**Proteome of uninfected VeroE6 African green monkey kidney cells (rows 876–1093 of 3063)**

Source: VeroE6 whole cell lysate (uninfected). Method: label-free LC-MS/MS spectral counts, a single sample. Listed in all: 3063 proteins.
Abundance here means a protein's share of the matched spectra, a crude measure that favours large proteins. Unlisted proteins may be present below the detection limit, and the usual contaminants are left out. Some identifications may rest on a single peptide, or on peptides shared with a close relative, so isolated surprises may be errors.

| id | name | amount (ppm) |
| --- | --- | --- |
| XP_007965158.1 | PREDICTED protein phosphatase 1 regulatory subunit 7 isoform X1 | 240 |
| XP_007995079.1 | PREDICTED heterogeneous nuclear ribonucleoprotein U-like protein 1 isoform X1 | 240 |
| XP_008018962.1 | PREDICTED peptidyl-prolyl cis-trans isomerase FKBP3 | 240 |
| XP_008003468.1 | PREDICTED nucleolar complex protein 4 homolog | 240 |
| XP_008011581.1 | PREDICTED tubulin-specific chaperone D isoform X1 | 240 |
| XP_007985763.1 | PREDICTED calmodulin | 240 |
| XP_007976019.1 | PREDICTED RNA 3'-terminal phosphate cyclase isoform X1 | 240 |
| XP_007961319.1 | PREDICTED prosaposin isoform X3 | 240 |
| XP_007958989.1 | PREDICTED 60S ribosomal protein L23-like | 240 |
| XP_008016693.1 | PREDICTED serrate RNA effector molecule homolog isoform X1 | 240 |
| XP_007978570.1 | PREDICTED ephrin type-A receptor 2 isoform X1 | 240 |
| XP_007992773.1 | PREDICTED ATP synthase subunit delta, mitochondrial | 230 |
| XP_007985429.1 | PREDICTED prostaglandin reductase 2 isoform X1 | 230 |
| XP_008016663.1 | PREDICTED neurosecretory protein VGF | 230 |
| XP_007968290.1 | PREDICTED hexokinase-2 | 230 |
| XP_008001319.1 | PREDICTED tubulin alpha-1A chain isoform X1 | 230 |
| XP_007968376.1 | PREDICTED bifunctional methylenetetrahydrofolate dehydrogenase\cyclohydrolase, mitochondrial | 230 |
| XP_007992455.1 | PREDICTED cytochrome c oxidase subunit 4 isoform 1, mitochondrial isoform X1 | 230 |
| XP_007960296.1 | PREDICTED serine\threonine-protein phosphatase 2A catalytic subunit beta isoform | 230 |
| XP_007997976.1 | PREDICTED membrane-associated progesterone receptor component 2 | 230 |
| XP_007992944.1 | PREDICTED guanine nucleotide-binding protein subunit alpha-11 | 230 |
| XP_008017112.1 | PREDICTED HEAT repeat-containing protein 2 isoform X1 | 230 |
| XP_008012503.1 | PREDICTED ubiquitin-conjugating enzyme E2 variant 1 isoform X1 | 230 |
| XP_008014834.1 | PREDICTED COP9 signalosome complex subunit 2 isoform X1 | 230 |
| XP_008000541.1 | PREDICTED catalase | 230 |
| XP_007994116.1 | PREDICTED LOW QUALITY PROTEIN NADH dehydrogenase [ubiquinone] 1 alpha subcomplex subunit 13 | 230 |
| XP_008002156.1 | PREDICTED nuclear pore complex protein Nup107 | 230 |
| XP_007989854.1 | PREDICTED PRA1 family protein 2 | 230 |
| XP_007967215.1 | PREDICTED dnaJ homolog subfamily A member 1 | 230 |
| XP_007967501.1 | PREDICTED ran-binding protein 6 isoform X1 | 230 |
| XP_007969720.1 | PREDICTED cleavage and polyadenylation specificity factor subunit 3 | 230 |
| XP_008008982.1 | PREDICTED GPI transamidase component PIG-S | 230 |
| XP_007975747.1 | PREDICTED F-actin-capping protein subunit alpha-1 | 230 |
| XP_007980784.1 | PREDICTED enoyl-CoA delta isomerase 1, mitochondrial | 230 |
| XP_007970029.1 | PREDICTED transformer-2 protein homolog beta isoform X1 | 230 |
| XP_008009973.1 | PREDICTED nuclear pore complex protein Nup85 | 230 |
| XP_008007738.1 | PREDICTED dynamin-like 120 kDa protein, mitochondrial isoform X1 | 230 |
| XP_008002498.1 | PREDICTED leukotriene A-4 hydrolase isoform X1 | 230 |
| XP_008006108.1 | PREDICTED monofunctional C1-tetrahydrofolate synthase, mitochondrial | 230 |
| XP_007958699.1 | PREDICTED leucine-rich repeat transmembrane protein FLRT3 | 230 |
| XP_008011624.1 | PREDICTED ATP-dependent RNA helicase DDX42 | 230 |
| XP_008011362.1 | PREDICTED N-sulphoglucosamine sulphohydrolase | 230 |
| XP_007958607.1 | PREDICTED importin subunit alpha-4 isoform X1 | 230 |
| XP_007993124.1 | PREDICTED 60S ribosomal protein L36 | 230 |
| XP_007978313.1 | PREDICTED basement membrane-specific heparan sulfate proteoglycan core protein isoform X1 | 230 |
| XP_008008898.1 | PREDICTED DNA-directed RNA polymerase II subunit RPB1 | 230 |
| XP_008008025.1 | PREDICTED clustered mitochondria protein homolog isoform X1 | 230 |
| XP_008001220.1 | PREDICTED 6-phosphofructokinase, muscle type isoform X1 | 230 |
| XP_007964570.1 | PREDICTED aspartyl aminopeptidase isoform X1 | 230 |
| XP_008014569.1 | PREDICTED vacuolar protein sorting-associated protein 13C isoform X1 | 230 |
| XP_007998018.1 | PREDICTED N-alpha-acetyltransferase 15, NatA auxiliary subunit isoform X1 | 230 |
| XP_007985247.1 | PREDICTED eukaryotic translation initiation factor 2 subunit 1 | 230 |
| XP_007991207.1 | PREDICTED centrin-2 isoform X1 | 230 |
| XP_007987782.1 | PREDICTED sodium\potassium-transporting ATPase subunit beta-1 | 230 |
| XP_007986130.1 | PREDICTED eukaryotic translation initiation factor 5 isoform X1 | 230 |
| XP_007992876.1 | PREDICTED U6 snRNA-associated Sm-like protein LSm7 | 230 |
| XP_007959008.1 | PREDICTED tripeptidyl-peptidase 2 isoform X1 | 230 |
| XP_007989484.1 | PREDICTED peroxiredoxin-4 isoform X1 | 230 |
| XP_007976081.1 | PREDICTED calponin-3 isoform X1 | 230 |
| XP_008007932.1 | PREDICTED active breakpoint cluster region-related protein isoform X1 | 230 |
| XP_008014290.1 | PREDICTED acidic leucine-rich nuclear phosphoprotein 32 family member A | 230 |
| XP_007995695.1 | PREDICTED U1 small nuclear ribonucleoprotein 70 kDa isoform X1 | 230 |
| XP_008015984.1 | PREDICTED condensin complex subunit 3 | 210 |
| XP_007988776.1 | PREDICTED U2 small nuclear ribonucleoprotein A' | 210 |
| XP_008014272.1 | PREDICTED 60S acidic ribosomal protein P1 | 210 |
| XP_008006642.1 | PREDICTED integrin-linked protein kinase isoform X1 | 210 |
| XP_008019178.1 | PREDICTED platelet-activating factor acetylhydrolase IB subunit beta isoform X1 | 210 |
| XP_007993715.1 | PREDICTED ATP-dependent RNA helicase DDX39A | 210 |
| XP_007978514.1 | PREDICTED succinate dehydrogenase [ubiquinone] iron-sulfur subunit, mitochondrial | 210 |
| XP_008019826.1 | PREDICTED histone deacetylase complex subunit SAP18 | 210 |
| XP_007985606.1 | PREDICTED SRA stem-loop-interacting RNA-binding protein, mitochondrial | 210 |
| XP_008015412.1 | PREDICTED tight junction protein ZO-1 isoform X1 | 210 |
| XP_008005816.1 | PREDICTED 60S ribosomal protein L27a | 210 |
| XP_008003631.1 | PREDICTED 39S ribosomal protein L41, mitochondrial | 210 |
| XP_007978048.1 | PREDICTED nuclear migration protein nudC isoform X1 | 210 |
| XP_007958946.1 | PREDICTED destrin | 210 |
| XP_007981666.1 | PREDICTED ATP-binding cassette sub-family B member 8, mitochondrial isoform X1 | 210 |
| XP_007976914.1 | PREDICTED non-specific lipid-transfer protein isoform X1 | 210 |
| XP_007974136.1 | PREDICTED alpha-N-acetylgalactosaminidase isoform X1 | 210 |
| XP_007981931.1 | PREDICTED 60S ribosomal protein L14 isoform X1 | 210 |
| XP_008000080.1 | PREDICTED maestro heat-like repeat-containing protein family member 1 isoform X2 | 210 |
| XP_008001842.1 | PREDICTED protein canopy homolog 2 | 210 |
| XP_007968951.1 | PREDICTED S1 RNA-binding domain-containing protein 1 | 210 |
| XP_007986302.1 | PREDICTED serine palmitoyltransferase 2 | 210 |
| XP_008014442.1 | PREDICTED 14-3-3 protein beta\alpha | 210 |
| XP_007968039.1 | PREDICTED 6-phosphofructokinase, liver type | 210 |
| XP_008006932.1 | PREDICTED LOW QUALITY PROTEIN profilin-2 | 210 |
| XP_007993299.1 | PREDICTED 4F2 cell-surface antigen heavy chain isoform X1 | 210 |
| XP_007994243.1 | PREDICTED perilipin-3 | 210 |
| XP_007970998.1 | PREDICTED mitogen-activated protein kinase 14 isoform X1 | 210 |
| XP_007989502.1 | PREDICTED eukaryotic translation initiation factor 2 subunit 3 | 210 |
| XP_007998846.1 | PREDICTED 39S ribosomal protein L15, mitochondrial | 210 |
| XP_007980692.1 | PREDICTED pseudouridylate synthase 7 homolog isoform X1 | 210 |
| XP_008005236.1 | PREDICTED band 4.1-like protein 2 isoform X1 | 210 |
| XP_008017094.1 | PREDICTED SUN domain-containing protein 1 isoform X1 | 210 |
| XP_007966618.1 | PREDICTED prostaglandin reductase 1 isoform X1 | 210 |
| XP_007983610.1 | PREDICTED acyl-CoA dehydrogenase family member 9, mitochondrial | 210 |
| XP_007971590.1 | PREDICTED histone H2B type 1-M | 210 |
| XP_007961340.1 | PREDICTED eukaryotic translation initiation factor 6 | 210 |
| XP_007991327.1 | PREDICTED emerin | 210 |
| XP_008014537.1 | PREDICTED serine beta-lactamase-like protein LACTB, mitochondrial isoform X1 | 210 |
| XP_007993252.1 | PREDICTED syntaxin-binding protein 2 | 210 |
| XP_007995660.1 | PREDICTED branched-chain-amino-acid aminotransferase, mitochondrial isoform X3 | 210 |
| XP_008003759.1 | PREDICTED 14 kDa phosphohistidine phosphatase isoform X1 | 210 |
| XP_008002587.1 | PREDICTED small subunit processome component 20 homolog isoform X1 | 210 |
| XP_007999845.1 | PREDICTED basic salivary proline-rich protein 4-like | 210 |
| XP_007961420.1 | PREDICTED ATP-dependent RNA helicase SUPV3L1, mitochondrial | 210 |
| XP_007961336.1 | PREDICTED pterin-4-alpha-carbinolamine dehydratase isoform X1 | 210 |
| XP_007979327.1 | PREDICTED LOW QUALITY PROTEIN serine--tRNA ligase, cytoplasmic | 210 |
| XP_008016784.1 | PREDICTED COP9 signalosome complex subunit 6 | 210 |
| XP_007995529.1 | PREDICTED 40S ribosomal protein S26-like | 200 |
| XP_008010042.1 | PREDICTED Na(+)\H(+) exchange regulatory cofactor NHE-RF1 isoform X1 | 200 |
| XP_007973705.1 | PREDICTED developmentally-regulated GTP-binding protein 1 | 200 |
| XP_007979472.1 | PREDICTED protein transport protein Sec61 subunit gamma | 200 |
| XP_008012430.1 | PREDICTED synphilin-1 isoform X1 | 200 |
| XP_007979390.1 | PREDICTED ER membrane protein complex subunit 1 | 200 |
| XP_007992974.1 | PREDICTED SWI\SNF-related matrix-associated actin-dependent regulator of chromatin subfamily E member 1-related | 200 |
| XP_008016844.1 | PREDICTED ATP synthase subunit f, mitochondrial | 200 |
| XP_007962067.1 | PREDICTED sideroflexin-3 | 200 |
| XP_008011087.1 | PREDICTED LIM and SH3 domain protein 1 isoform X1 | 200 |
| XP_007958916.1 | PREDICTED serine\threonine-protein kinase 24 isoform X1 | 200 |
| XP_007985003.1 | PREDICTED proteasome subunit alpha type-3 | 200 |
| XP_007981535.1 | PREDICTED cullin-1 | 200 |
| XP_007997312.1 | PREDICTED mitochondrial carrier homolog 2 isoform X1 | 200 |
| XP_007979742.1 | PREDICTED ras-related protein Ral-A | 200 |
| XP_007960253.1 | PREDICTED ras-related protein Rap-1b | 200 |
| XP_008014507.1 | PREDICTED sorting nexin-1 isoform X3 | 200 |
| XP_008017682.1 | PREDICTED cohesin subunit SA-2 isoform X1 | 200 |
| XP_007983266.1 | PREDICTED LOW QUALITY PROTEIN ADP-ribosylation factor-like protein 8B | 200 |
| XP_007973102.1 | PREDICTED mitogen-activated protein kinase 1 | 200 |
| XP_008009692.1 | PREDICTED canalicular multispecific organic anion transporter 2 isoform X1 | 200 |
| XP_007977334.1 | PREDICTED prolyl 3-hydroxylase 1 | 200 |
| XP_007994994.1 | PREDICTED rRNA 2'-O-methyltransferase fibrillarin | 200 |
| XP_007960434.1 | PREDICTED nucleolar protein 56 isoform X1 | 200 |
| XP_007968957.1 | PREDICTED neutral and basic amino acid transport protein rBAT | 200 |
| XP_008015999.1 | PREDICTED dihydropteridine reductase | 200 |
| XP_007967730.1 | PREDICTED pyridoxal kinase isoform X1 | 200 |
| XP_008008016.1 | PREDICTED pre-rRNA-processing protein TSR1 homolog | 200 |
| XP_008002993.1 | PREDICTED ATP-dependent RNA helicase DDX54 isoform X1 | 200 |
| XP_008016257.1 | PREDICTED alpha-adducin isoform X1 | 200 |
| XP_007982263.1 | PREDICTED microtubule-associated protein 4 isoform X1 | 200 |
| XP_007978292.1 | PREDICTED ephrin type-B receptor 2 isoform X1 | 200 |
| XP_007962118.1 | PREDICTED bifunctional protein NCOAT isoform X1 | 200 |
| XP_007976469.1 | PREDICTED quinone oxidoreductase isoform X1 | 200 |
| XP_007979585.1 | PREDICTED protein TBRG4 isoform X1 | 200 |
| XP_008013563.1 | PREDICTED FAS-associated factor 2 isoform X1 | 200 |
| XP_007966729.1 | PREDICTED structural maintenance of chromosomes protein 2 isoform X1 | 200 |
| XP_007980165.1 | PREDICTED basic leucine zipper and W2 domain-containing protein 2 isoform X1 | 200 |
| XP_007999353.1 | PREDICTED protein LYRIC isoform X1 | 200 |
| XP_007958835.1 | PREDICTED U2 small nuclear ribonucleoprotein B'' | 200 |
| XP_007988458.1 | PREDICTED signal peptidase complex catalytic subunit SEC11A isoform X2 | 200 |
| XP_007992667.1 | PREDICTED LOW QUALITY PROTEIN pyruvate dehydrogenase phosphatase regulatory subunit, mitochondrial | 200 |
| XP_008017413.1 | PREDICTED splicing factor 3B subunit 4 | 200 |
| XP_008002496.1 | PREDICTED small nuclear ribonucleoprotein F | 200 |
| XP_007961206.1 | PREDICTED protein transport protein Sec24C isoform X1 | 190 |
| XP_008018257.1 | PREDICTED bcl-2-like protein 1 isoform X1 | 190 |
| XP_008003063.1 | PREDICTED replication factor C subunit 5 | 190 |
| XP_007994892.1 | PREDICTED eukaryotic translation initiation factor 3 subunit K isoform X1 | 190 |
| XP_008004460.1 | PREDICTED 60S ribosomal protein L35 | 190 |
| XP_008004725.1 | PREDICTED LOW QUALITY PROTEIN alpha-parvin | 190 |
| XP_007971965.1 | PREDICTED translocon-associated protein subunit alpha isoform X1 | 190 |
| XP_008015790.1 | PREDICTED sister chromatid cohesion protein PDS5 homolog A | 190 |
| XP_007971906.1 | PREDICTED transmembrane protein 14C | 190 |
| XP_007968813.1 | PREDICTED reticulon-4 isoform X4 | 190 |
| XP_007962812.1 | PREDICTED myc box-dependent-interacting protein 1 isoform X1 | 190 |
| XP_007988001.1 | PREDICTED cancer-related nucleoside-triphosphatase isoform X1 | 190 |
| XP_007990484.1 | PREDICTED heterogeneous nuclear ribonucleoprotein H2 | 190 |
| XP_007987953.1 | PREDICTED polypeptide N-acetylgalactosaminyltransferase 2 isoform X1 | 190 |
| XP_008017667.1 | PREDICTED THO complex subunit 2 isoform X1 | 190 |
| XP_007984226.1 | PREDICTED protein TFG isoform X1 | 190 |
| XP_008017604.1 | PREDICTED membrane-associated progesterone receptor component 1 | 190 |
| XP_007975945.1 | PREDICTED syntaxin-binding protein 3 | 190 |
| XP_007991633.1 | PREDICTED DNA-directed RNA polymerase II subunit RPB3 | 190 |
| XP_007974903.1 | PREDICTED hepatoma-derived growth factor isoform X1 | 190 |
| XP_008003156.1 | PREDICTED malectin | 190 |
| XP_007973909.1 | PREDICTED histone H1.0 | 190 |
| XP_007966355.1 | PREDICTED ribosome-recycling factor, mitochondrial isoform X1 | 190 |
| XP_008006733.1 | PREDICTED structural maintenance of chromosomes protein 4 isoform X1 | 190 |
| XP_008012512.1 | PREDICTED histidine triad nucleotide-binding protein 1 | 190 |
| XP_007999352.1 | PREDICTED high mobility group protein B1 | 190 |
| XP_008001529.1 | PREDICTED keratin, type II cytoskeletal 6A | 190 |
| XP_008013914.1 | PREDICTED WD repeat-containing protein 61 isoform X1 | 190 |
| XP_007979451.1 | PREDICTED protein NipSnap homolog 2 isoform X1 | 190 |
| XP_007995795.1 | PREDICTED bifunctional polynucleotide phosphatase\kinase | 190 |
| XP_007985819.1 | PREDICTED cleavage and polyadenylation specificity factor subunit 2 isoform X1 | 190 |
| XP_007987296.1 | PREDICTED ubiquitin carboxyl-terminal hydrolase isozyme L5 isoform X1 | 190 |
| XP_008014543.1 | PREDICTED tropomyosin alpha-1 chain isoform X4 | 190 |
| XP_007997109.1 | PREDICTED ras GTPase-activating protein-binding protein 2 isoform X1 | 190 |
| XP_007992282.1 | PREDICTED LOW QUALITY PROTEIN protein phosphatase 1 regulatory subunit 14B | 190 |
| XP_007981007.1 | PREDICTED ADP-ribosylation factor 5 | 190 |
| XP_007974403.1 | PREDICTED plexin-B2 | 190 |
| XP_007981377.1 | PREDICTED acylglycerol kinase, mitochondrial | 190 |
| XP_007982928.1 | PREDICTED 2',5'-phosphodiesterase 12 | 190 |
| XP_007972044.1 | PREDICTED leukocyte elastase inhibitor isoform X3 | 190 |
| XP_007963169.1 | PREDICTED pre-mRNA-processing factor 40 homolog A isoform X2 | 190 |
| XP_008007487.1 | PREDICTED DNA topoisomerase 2-beta isoform X1 | 190 |
| XP_007968362.1 | PREDICTED dynactin subunit 1 isoform X1 | 190 |
| XP_007966845.1 | PREDICTED nuclear cap-binding protein subunit 1 isoform X1 | 190 |
| XP_008012141.1 | PREDICTED mucosa-associated lymphoid tissue lymphoma translocation protein 1 isoform X1 | 190 |
| XP_007958955.1 | PREDICTED citrate lyase subunit beta-like protein, mitochondrial isoform X1 | 190 |
| XP_007990345.1 | PREDICTED dnaJ homolog subfamily A member 2 | 190 |
| XP_007993921.1 | PREDICTED protein unc-13 homolog A isoform X1 | 190 |
| XP_007970419.1 | PREDICTED elongation of very long chain fatty acids protein 5 isoform X1 | 190 |
| XP_008014930.1 | PREDICTED sulfidequinone oxidoreductase, mitochondrial | 190 |
| XP_008019909.1 | PREDICTED mitochondrial intermediate peptidase | 190 |
| XP_008011479.1 | PREDICTED ethanolamine-phosphate cytidylyltransferase isoform X1 | 190 |
| XP_007968183.1 | PREDICTED DNA-directed RNA polymerase I subunit RPA1 | 190 |
| XP_007978474.1 | PREDICTED delta-1-pyrroline-5-carboxylate dehydrogenase, mitochondrial | 190 |
| XP_008014441.1 | PREDICTED ATP-dependent Clp protease ATP-binding subunit clpX-like, mitochondrial isoform X1 | 190 |
| XP_007976639.1 | PREDICTED adenylate kinase 4, mitochondrial | 190 |
| XP_007972999.1 | PREDICTED V-type proton ATPase subunit E 1 | 190 |
| XP_007982375.1 | PREDICTED inosine-5'-monophosphate dehydrogenase 2 isoform X1 | 190 |
| XP_008019342.1 | PREDICTED porphobilinogen deaminase isoform X1 | 190 |
| XP_007991518.1 | PREDICTED EH domain-containing protein 1 | 190 |
| XP_007967802.1 | PREDICTED UPF0553 protein C9orf64 homolog | 190 |
| AHB30379.1 | SAM domain and HD domain-containing protein 1 | 190 |
| XP_008002528.1 | PREDICTED thymopoietin isoform X2 | 190 |
| XP_007971844.1 | PREDICTED probable dimethyladenosine transferase | 170 |